Schizosaccharomyces pombe Multisite-specific tRNA:(cytosine-C(5))-methyltransferase trm4a (trm4a)

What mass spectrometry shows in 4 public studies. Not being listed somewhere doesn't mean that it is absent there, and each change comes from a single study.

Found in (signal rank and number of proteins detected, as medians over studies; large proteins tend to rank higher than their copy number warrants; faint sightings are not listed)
- cultured cells	rank 1100 of 2400 (3 studies, 1000 to 1600)

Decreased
- phosphate-free medium for 8 h vs before starvation, in Schizosaccharomyces pombe whole-cell lysates: 1.4x
- phosphate-free medium for 12 h vs before starvation, in Schizosaccharomyces pombe whole-cell lysates: 1.3x